== Bacillus subtilis salA (Iron-sulfur cluster carrier protein) [P50863] ==

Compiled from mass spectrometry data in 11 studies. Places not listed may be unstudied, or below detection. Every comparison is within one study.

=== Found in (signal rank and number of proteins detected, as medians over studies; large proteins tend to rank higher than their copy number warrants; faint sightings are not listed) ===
- pellicle biofilm | #350 of 2500 (1 study)
- cultured cells | #280 of 1700 (8 studies, middle half 240 to 390)
- spores | #370 of 1800 (1 study)
- spores and germinating cells | #990 of 1500 (1 study)

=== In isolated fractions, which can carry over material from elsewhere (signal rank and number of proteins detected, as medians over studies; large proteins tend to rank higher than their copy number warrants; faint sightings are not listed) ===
- cultured cells, soluble fraction | #220 of 1700 (1 study)

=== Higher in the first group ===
- Bacillus subtilis PY79 wild-type cells | 3% ethanol (60 min) vs untreated | 4x (n=3)
- Bacillus subtilis PY79 cells with clean deletion of rsbRA-rsbS and all other stressosome components | 3% ethanol (60 min) vs untreated, in stressosome deletion strain | 5.9x (n=3)
- Bacillus subtilis PY79 cells with stop codons in rsbRA and rsbS and deletion of other stressosome components | 3% ethanol (60 min) vs untreated, in rsbRA/rsbS stop-codon strain | 2.8x (n=3)
- Bacillus subtilis cultures grown in LB medium at 37 °C | 15 min at 54 °C vs before heat shock, wild type | 3.8x (n=3)
- Bacillus subtilis cultures grown in LB medium at 37 °C | 30 min at 54 °C vs before heat shock, wild type | 3.6x (n=3)
- Bacillus subtilis cultures grown in LB medium at 37 °C | 60 min at 54 °C vs before heat shock, wild type | 3.7x (n=3)
- Bacillus subtilis cultures grown in LB medium at 37 °C | 30 min at 54 °C vs before heat shock, ymcA deletion | 2.3x (n=3)
- Bacillus subtilis cultures grown in LB medium at 37 °C | 60 min at 54 °C vs before heat shock, ymcA deletion | 2.8x (n=3)
- Bacillus subtilis 168 cells grown in LB | transition phase vs late exponential phase, ymcA deletion | 1.6x (n=4)
- Bacillus subtilis 168 cells grown in LB | transition phase vs late exponential phase, (p)ppGpp0 ymcA double mutant | 2.4x (n=4)